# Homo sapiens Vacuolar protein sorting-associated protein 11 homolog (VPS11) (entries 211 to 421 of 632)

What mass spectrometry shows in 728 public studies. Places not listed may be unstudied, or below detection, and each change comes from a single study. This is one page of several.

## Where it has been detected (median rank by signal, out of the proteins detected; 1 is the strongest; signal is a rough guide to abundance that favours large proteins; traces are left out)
  monocyte-derived dendritic cells: rank 1500 of 2100 (1 study)
  brain endothelial cells: rank 3000 of 8500 (1 study)
  BE(2)-C cells: rank 2800 of 7400 (1 study)
  differentiated neural progenitor cells: rank 2500 of 5900 (1 study)
  leukemic stem/progenitor cells: rank 2800 of 7800 (1 study)
  bone marrow mesenchymal stromal cells: rank 2200 of 4800 (2 studies, 2000 to 2500)
  prostate cancer cells: rank 3000 of 8400 (2 studies, 2400 to 3500)
  EOL-1 cells: rank 2500 of 5900 (1 study)
  lung adenocarcinoma cells: rank 2700 of 7100 (2 studies, 2200 to 3200)
  KG-1a cells: rank 2500 of 6000 (1 study)
  MDA-MB-231-LM2 cells: rank 2400 of 5600 (1 study)
  HFF-1 cells: rank 2200 of 4700 (4 studies, 1500 to 3000)
  skin: rank 2300 of 5000 (4 studies, 500 to 2400)
  Hs 578T cells: rank 2400 of 5500 (1 study)
  HFFF-TERT fibroblasts (Homo sapiens with Vaccinia virus): rank 2700 of 6900 (2 studies, 2400 to 3100)
  LNCaP AI cells: rank 2700 of 6700 (1 study)
  choroid plexus organoids: rank 2600 of 6300 (1 study)
  liver sinusoidal endothelial cells: rank 2700 of 6800 (1 study)
  THP-1 macrophages: rank 2400 of 5500 (6 studies, 1400 to 3300)
  pericytes: rank 2700 of 6500 (1 study)
  HaCaT cells (Homo sapiens with Human alphaherpesvirus 1): rank 2500 of 5800 (1 study)
  hESC-derived organoids: rank 2800 of 7200 (1 study)
  TT cells: rank 3000 of 8100 (1 study)
  SET-2 cells: rank 2500 of 5900 (1 study)
  SW480 and SW620 cells: rank 2000 of 3700 (1 study)
  low-density neutrophils: rank 1900 of 3200 (1 study)
  ovarian tumor: rank 2900 of 7300 (3 studies, 2800 to 3300)
  SKM-1 cells: rank 2600 of 6000 (1 study)
  retinal pigment epithelium: rank 2800 of 7100 (1 study)
  SK-MEL-2 cells: rank 2700 of 6600 (1 study)
  GAMG cells: rank 2800 of 7000 (2 studies, 2700 to 2900)
  PSN1 cells: rank 3200 of 8900 (1 study)
  Jurkat cells: rank 2800 of 6800 (11 studies, middle half 2600 to 2800)
  adipocytes: rank 1900 of 3000 (1 study)
  SW480 cells: rank 3000 of 7900 (5 studies, 2700 to 3700)
  OVCAR-8 cells: rank 2700 of 6600 (1 study)
  SW1463 cells: rank 3100 of 8600 (1 study)
  cultured breast cell line: rank 2800 of 6900 (1 study)
  MOLM-13 cells: rank 2900 of 7600 (2 studies, 2500 to 3400)
  HT-29 cells: rank 3100 of 8300 (4 studies, 2500 to 3900)
  Mono-Mac-6 cells: rank 2600 of 6000 (1 study)
  SIG-M5 cells: rank 2600 of 5800 (1 study)
  U937 cells: rank 2700 of 6100 (4 studies, 2000 to 3000)
  HaCaT cells: rank 2900 of 7100 (4 studies, 2600 to 3800)
  pancreas: rank 2700 of 6300 (2 studies, 2200 to 3200)
  THP-1 cells: rank 2600 of 6000 (11 studies, middle half 2400 to 2900)
  cerebral organoids: rank 2700 of 6500 (6 studies, 1300 to 3300)
  hippocampus: rank 2200 of 4200 (3 studies, 2100 to 2200)
  HFF-1 cells (Homo sapiens with Human betaherpesvirus 5): rank 2400 of 5100 (1 study)
  granulosa cells: rank 2500 of 5200 (2 studies, 2400 to 2500)
  neuroepithelial stem cells: rank 1900 of 3200 (1 study)
  OCI-AML5 cells: rank 2600 of 5900 (1 study)
  platelets: rank 2000 of 3500 (3 studies, 1500 to 2400)
  T cells: rank 2500 of 5100 (3 studies, 1400 to 2900)
  sputum: rank 1800 of 2600 (1 study)
  lung microvascular endothelial cells: rank 2300 of 4600 (1 study)
  lymphoma cell lines: rank 3300 of 9100 (1 study)
  luminal progenitor cells: rank 2600 of 5800 (1 study)
  A431 cells: rank 3100 of 8000 (2 studies, 2700 to 3500)
  MDA-MB-231 cells: rank 2700 of 6200 (15 studies, middle half 2200 to 3100)
  temporal lobe: rank 2100 of 3800 (1 study)
  esophagus: rank 2700 of 5900 (2 studies, 2400 to 2900)
  nasal epithelium ALI culture: rank 2300 of 4300 (1 study)
  cerebellum: rank 2100 of 3700 (3 studies, 2100 to 2300)
  chronic lymphocytic leukemia cells: rank 2100 of 3400 (2 studies, 2000 to 2100)
  Panc 10.05 cells: rank 2600 of 5500 (1 study)
  embryoid bodies: rank 3000 of 7200 (1 study)
  skeletal muscle fibers: rank 2000 of 3200 (1 study)
  Caco-2 cells (Homo sapiens with Severe acute respiratory syndrome coronavirus 2): rank 2600 of 5200 (3 studies, 2400 to 3800)
  thoracic aorta: rank 2900 of 6800 (1 study)
  Ramos cells: rank 2900 of 6700 (2 studies, 2500 to 3300)
  HLE-B3 cells: rank 2400 of 4600 (1 study)
  UT-7 cells: rank 2700 of 5900 (1 study)
  circulating osteoprogenitor cells: rank 1900 of 2900 (1 study)
  aortic endothelial cells: rank 2800 of 6100 (2 studies, 2500 to 3000)
  breast tumor: rank 2400 of 4600 (5 studies, 1600 to 3100)
  articular chondrocytes: rank 3000 of 7200 (1 study)
  PLB-985 cells: rank 2700 of 5900 (1 study)
  nasal epithelium ALI culture (Homo sapiens with Severe acute respiratory syndrome coronavirus 2): rank 2300 of 4300 (1 study)
  WM239A cells: rank 3000 of 7200 (1 study)
  MCF-7 cells: rank 2900 of 6500 (18 studies, middle half 2200 to 3300)
  HFFF-TERT fibroblasts (Homo sapiens with human cytomegalovirus): rank 2700 of 5800 (1 study)
  HUVEC: rank 2900 of 6500 (5 studies, 2000 to 3000)
  Kasumi-1 cells: rank 2400 of 4500 (3 studies, 2100 to 2500)
  brainstem: rank 2300 of 4000 (1 study)
  heart left ventricle: rank 3000 of 6800 (2 studies, 2200 to 3800)
  LX-2 cells: rank 3100 of 7300 (2 studies, 2800 to 3400)
  myoblasts: rank 2100 of 3400 (1 study)
  skin tumor: rank 2900 of 6500 (1 study)
  induced hepatocytes: rank 2800 of 5900 (1 study)
  Merkel cell carcinoma xenograft tumor (Homo sapiens with Mus musculus): rank 3700 of 11000 (1 study)
  MEG-01 cells: rank 3100 of 7300 (2 studies, 2800 to 3400)
  MFM223 and MDA-MB-231 cells: rank 3000 of 6900 (1 study)
  RKO cells: rank 3100 of 7100 (4 studies, 1900 to 3900)
  22Rv1 cells: rank 2900 of 6300 (4 studies, 1700 to 3800)
  BT40 cells: rank 2500 of 4600 (1 study)
  skin organoid epidermis: rank 3100 of 7100 (1 study)
  glioblastoma tumor: rank 2100 of 3100 (1 study)
  pericytes (Homo sapiens with Human immunodeficiency virus 1 with Severe acute respiratory syndrome coronavirus 2): rank 3000 of 6500 (1 study)
  iPSC-derived dopaminergic neurons: rank 3400 of 8800 (1 study)
  bronchial epithelial cells: rank 2700 of 5500 (1 study)
  urinary bladder: rank 2500 of 4600 (1 study)
  COR-L24 cells: rank 3400 of 8500 (1 study)
  HT-1080 cells: rank 3400 of 8200 (3 studies, 2500 to 3500)
  SD-1 cells: rank 2800 of 5700 (1 study)
  proximal tubular epithelial cells: rank 3000 of 6400 (1 study)
  premotor cortex: rank 2300 of 3700 (1 study)
  occipital cortex: rank 2300 of 3800 (1 study)
  liver metastasis: rank 3100 of 7000 (1 study)
  umbilical vein endothelial cells: rank 2900 of 5900 (3 studies, 480 to 3300)
  AMO-1 cells: rank 2700 of 5300 (1 study)
  motor cortex: rank 2100 of 3000 (1 study)
  BT-474 cells: rank 2900 of 5800 (4 studies, 2000 to 3400)
  colorectal tumor: rank 3400 of 8000 (2 studies, 3100 to 3700)
  BLM cells: rank 3300 of 7700 (1 study)
  pericytes (Homo sapiens with Severe acute respiratory syndrome coronavirus 2): rank 3000 of 6500 (1 study)
  colorectal adenoma: rank 3000 of 6300 (2 studies, 2300 to 3700)
  exocrine pancreas: rank 3100 of 6700 (1 study)
  KM12 cells: rank 3100 of 6700 (1 study)
  A375 cells: rank 3000 of 6200 (9 studies, middle half 2800 to 3400)
  A549 cells (Homo sapiens with Severe acute respiratory syndrome coronavirus 2): rank 2900 of 6000 (2 studies, 2900 to 3000)
  bone marrow stromal stem cells: rank 2300 of 3700 (1 study)
  ML-2 cells: rank 2900 of 5800 (1 study)
  PNT1A cells: rank 2800 of 5300 (1 study)
  skin fibroblasts: rank 2500 of 4100 (7 studies, 1300 to 2900)
  hTERT RPE-1 cells: rank 3400 of 7800 (2 studies, 3100 to 3700)
  myoblasts (Homo sapiens with Zika virus): rank 2200 of 3300 (1 study)
  THP-1 cells (Homo sapiens with Semliki Forest virus): rank 2700 of 4900 (1 study)
  cultured adipocytes: rank 3000 of 6000 (1 study)
  skeletal muscle myotubes: rank 2300 of 3400 (2 studies)
  H1299 cells: rank 3400 of 7500 (2 studies, 3100 to 3600)
  sperm: rank 2800 of 5000 (3 studies, 1400 to 2900)
  pancreatic tumor epithelium: rank 2200 of 3200 (1 study)
  testis: rank 2900 of 5700 (1 study)
  MelJuSo cells: rank 3200 of 6700 (1 study)
  MRC-5 cells: rank 2300 of 3500 (1 study)
  bronchial epithelial cells (Homo sapiens with Severe acute respiratory syndrome-related coronavirus): rank 2900 of 5400 (1 study)
  induced pluripotent stem cells: rank 3400 of 7800 (11 studies, middle half 2900 to 4500)
  germinal vesicle oocytes: rank 3000 of 6000 (1 study)
  SK-N-BE(2) cells (Homo sapiens with Human alphaherpesvirus 3): rank 2900 of 5600 (1 study)
  transplanted colon organoids: rank 2700 of 4700 (1 study)
  OPM-2 cells: rank 3500 of 8100 (1 study)
  metastatic pancreatic ductal adenocarcinoma tumor: rank 3300 of 7000 (1 study)
  CD4+ T cells: rank 3500 of 7700 (2 studies, 2800 to 4100)
  HPAC cells: rank 3100 of 6100 (1 study)
  HEK293 cells: rank 3300 of 7100 (25 studies, middle half 2700 to 3900)
  Ewing sarcoma xenograft tumors (Homo sapiens with Mus musculus): rank 3000 of 5600 (1 study)
  OCI-AML2 cells: rank 2900 of 5200 (2 studies, 2700 to 3100)
  HEK293T cells: rank 3400 of 7300 (17 studies, middle half 3000 to 3800)
  A673 cells: rank 3100 of 5900 (2 studies, 2900 to 3200)
  kidney tubulointerstitium: rank 3300 of 6800 (1 study)
  HMy2.C1R cells: rank 3500 of 7700 (1 study)
  Purkinje cells: rank 2300 of 3400 (1 study)
  carotid atherosclerotic plaque: rank 2700 of 4400 (1 study)
  ileum: rank 2400 of 3500 (1 study)
  KM12L4a cells: rank 3000 of 5600 (1 study)
  KG-1 cells: rank 3100 of 6000 (1 study)
  pancreatic neuroendocrine neoplasm: rank 3400 of 7000 (1 study)
  bronchial epithelial cells (Homo sapiens with Severe acute respiratory syndrome coronavirus 2): rank 2900 of 5400 (1 study)
  SW620 cells: rank 3300 of 6800 (3 studies, 2500 to 3600)
  high-grade glioma: rank 2700 of 4600 (1 study)
  OECM-1 cells: rank 3300 of 6700 (1 study)
  cultured cancer cells: rank 3700 of 8300 (1 study)
  iPSC-derived cardioids: rank 2700 of 4600 (1 study)
  JJN-3 cells: rank 3700 of 8400 (1 study)
  MIA PaCa-2 cells: rank 3300 of 6500 (6 studies, 2300 to 3700)
  Ishikawa cells: rank 3400 of 6800 (1 study)
  coronary artery smooth muscle cells: rank 2400 of 3400 (1 study)
  Caco-2 cells: rank 3200 of 6000 (4 studies, 2500 to 3800)
  breast: rank 3300 of 6600 (2 studies)
  colon goblet cells: rank 3400 of 6800 (1 study)
  LNCaP cells: rank 3300 of 6300 (5 studies, 2000 to 4100)
  iPSC-derived midbrain dopaminergic neurons: rank 3400 of 6800 (2 studies, 3000 to 3700)
  iPSC-derived cardiomyocytes: rank 3300 of 6500 (3 studies, 3200 to 4000)
  UM-UC-3 cells: rank 2700 of 4100 (2 studies, 2200 to 3100)
  AGS cells: rank 3000 of 5300 (3 studies, 2300 to 3100)
  KURAMOCHI cells: rank 3000 of 5100 (1 study)
  embryonic stem cells: rank 3700 of 8100 (4 studies, 3600 to 4200)
  ovarian clear cell carcinoma cells: rank 3300 of 6100 (1 study)
  frontal cortex: rank 2500 of 3700 (3 studies, 1900 to 3100)
  LP-1 cells: rank 3800 of 8100 (1 study)
  dermal lymphatic endothelial cells: rank 2900 of 4600 (1 study)
  Burkitt lymphoma tumor: rank 2900 of 4900 (1 study)
  Huh7 cells (Homo sapiens with MERS coronavirus): rank 3500 of 6900 (1 study)
  tonsil: rank 3000 of 5000 (1 study)
  bronchoalveolar lavage fluid: rank 2900 of 4600 (1 study)
  colorectal cancer organoids: rank 3400 of 6300 (2 studies, 2800 to 4000)
  patient-derived tumoroids: rank 3400 of 6600 (1 study)
  H4 cells: rank 3000 of 5100 (1 study)
  NCI-H929 cells: rank 3900 of 8500 (1 study)
  coronary artery endothelial cells: rank 2900 of 4800 (2 studies, 2800 to 3000)
  cholangiocytes: rank 3700 of 7500 (1 study)
  HEK293T cells (Homo sapiens with Severe acute respiratory syndrome coronavirus 2): rank 3100 of 5200 (1 study)
  Panc-1 cells: rank 3400 of 6600 (5 studies, 3000 to 4100)
  neural progenitor cells: rank 3700 of 7300 (3 studies, 3000 to 3700)
  DLD-1 cells: rank 4000 of 8900 (3 studies, 3800 to 4100)
  neural stem cells: rank 3900 of 8400 (2 studies, 3300 to 4600)
  tumor: rank 3400 of 6200 (1 study)
  liver: rank 3100 of 5300 (7 studies, 2900 to 4100)
  2-cell embryo: rank 3400 of 6100 (1 study)
  subcutaneous adipose tissue: rank 3000 of 4800 (2 studies, 2700 to 3200)
  neuroblastoma cells: rank 2700 of 3800 (1 study)
  H441 cells: rank 3800 of 7700 (2 studies, 3600 to 4100)
  myocardium: rank 3400 of 6000 (1 study)
  SK-MEL-147 cells: rank 3900 of 8000 (1 study)
  trophectoderm-like cells: rank 4100 of 8600 (1 study)
  RCC4 cells: rank 3500 of 6300 (1 study)
  LUHMES cells: rank 3000 of 4700 (2 studies, 2000 to 4000)
  A1847 cells: rank 2900 of 4400 (1 study)
  NCI-H1975 cells: rank 3900 of 7900 (1 study)
  U-87 MG cells: rank 3900 of 7900 (2 studies, 3600 to 4200)